Title: Escherichia coli uvrA, UvrABC system protein A [P0A698]

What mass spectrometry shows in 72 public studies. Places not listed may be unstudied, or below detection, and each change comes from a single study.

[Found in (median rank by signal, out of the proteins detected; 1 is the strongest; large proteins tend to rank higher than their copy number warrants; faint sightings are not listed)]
* cultured cells (Escherichia coli with Piromyces finnis) [#410 of 1600 (1 study)]
* cultured cells (Escherichia coli with Escherichia virus T7) [#550 of 2700 (1 study)]
* biofilm [#640 of 2100 (2 studies, 460 to 810)]
* cultured cells [#590 of 1700 (60 studies, middle half 490 to 890)]
* cultured cells (Escherichia coli with Eggerthella lenta) [#630 of 1300 (1 study)]
* cultured cells (Escherichia coli with Escherichia phage hildybeyeler) [#1000 of 2400 (1 study)]
* biofilm (Proteus mirabilis with Escherichia coli) [#2100 of 5300 (1 study)]
* biofilm (Proteus mirabilis with Escherichia coli with Enterococcus faecalis) [#2500 of 5700 (1 study)]

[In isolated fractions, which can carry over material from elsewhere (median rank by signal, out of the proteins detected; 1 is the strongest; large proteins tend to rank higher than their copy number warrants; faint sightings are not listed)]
* cultured cells, 30S ribosomal particles [#190 of 1000 (1 study)]
* cultured cells, membrane vesicles, gradient fraction 2 [#170 of 760 (1 study)]
* cultured cells, OOPS interphase [#220 of 1100 (1 study)]
* cultured cells, inclusion bodies [#260 of 1100 (1 study)]
* culture medium (Escherichia phage lambda with Escherichia coli) [#320 of 1500 (1 study)]
* cultured cells, 40S particles [#290 of 1000 (1 study)]
* cultured cells, soluble high molecular weight fraction [#390 of 1800 (1 study)]
* cultured cells, insoluble fraction [#320 of 1100 (1 study)]
* cultured cells, membrane vesicles [#430 of 1500 (1 study)]
* cultured cells, membrane vesicles, gradient fraction 11 [#540 of 1900 (1 study)]
* cultured cells, soluble fraction [#600 of 2100 (1 study)]
* cultured cells, membrane vesicles, gradient fraction 8 [#580 of 2000 (1 study)]

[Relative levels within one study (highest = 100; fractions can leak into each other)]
* fractions of cultured cells: membrane vesicles, gradient fraction 2 100, membrane vesicles, gradient fraction 11 53, membrane vesicles, gradient fraction 3 52, membrane vesicles 50, down to membrane vesicles, gradient fraction 5 33

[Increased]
* fur ryhB double deletion vs wild type, aerobic growth — uropathogenic Escherichia coli CFT073 cells grown in MOPS glucose minimal medium — 1.7x (n=3)
* early stationary phase vs exponential phase — OOPS interphase (protein-RNA adducts) from UV-cross-linked Escherichia coli K-12 DH5α cells grown in M9LB medium — 1.5x (n=3)
* RNase digestion vs no RNase — OOPS interphase (protein-RNA adducts) from UV-cross-linked Escherichia coli cells — 2.3x (n=4)
* 5x rnpA49 amplification vs rnpA49 parent, both at 30 C — Escherichia coli K-12 MG1655 cultures — 1.4x (n=2)
* 5x rnpA49 amplification vs rnpA49 parent, both at 40 C — Escherichia coli K-12 MG1655 cultures — 1.5x (n=2)
* ciprofloxacin vs untreated — Escherichia coli M6 mutant cells — 1.8x (n=4)
* corramycin (0.125x MIC) vs DMSO — Escherichia coli ATCC 25922 cells grown in LB to early stationary phase — 4x (n=4)
* Resc4 expression vs natural metC expression — soluble fraction of E. coli delta metC cells grown in minimal medium to stationary phase — 2.2x (n=3)
* EPEC-1 TirAA infection (2 h) vs uninfected — human SNU-C5 colorectal cancer cells — 5.7x (n=2)

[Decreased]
* periplasmic hGH production (DsbA signal peptide) vs empty vector — Escherichia coli W3110 Δrha cells carrying a rhamnose-inducible expression vector, grown in LB — 1.6x (n=3)
* periplasmic hGH production (OmpA signal peptide) vs empty vector — Escherichia coli W3110 Δrha cells carrying a rhamnose-inducible expression vector, grown in LB — 1.6x (n=3)
* hfq deletion vs wild type — Escherichia coli K-12 MG1655 cells grown in Gutnick minimal medium and nitrogen-starved for 24 h — 2x (n=3)
* recA deletion vs wild type, both treated with ciprofloxacin — Escherichia coli ATCC 25922 cultures in LB medium — 3.6x (n=6)
* recA deletion vs wild type, both treated with ciprofloxacin — Escherichia coli clinical isolate FI10 cultures in LB medium — 8.7x (n=6)
* recA deletion vs wild type, both treated with ciprofloxacin — Escherichia coli clinical isolate FI14 cultures in LB medium — 6.6x (n=6)
* evolved K4Me1 vs K4e parental strain, during mevalonate production — engineered formatotrophic Escherichia coli K4 strains carrying the mevalonate pathway plasmid — 1.7x (n=4)
* evolved K4Me2 vs K4e parental strain, during mevalonate production — engineered formatotrophic Escherichia coli K4 strains carrying the mevalonate pathway plasmid — 3.3x (n=4)
* evolved K4Me1 vs K4e parental strain — engineered formatotrophic Escherichia coli K4 strains — 2.5x (n=3)
* evolved K4Me2 vs K4e parental strain — engineered formatotrophic Escherichia coli K4 strains — 2.7x (n=3)

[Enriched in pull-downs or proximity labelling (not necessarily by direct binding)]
* RpoB-SPA pull-down vs untagged K12 mock pull-down — anti-FLAG pull-downs from Escherichia coli K12 lysate with TEV elution — 25x (n=3, technical repeats)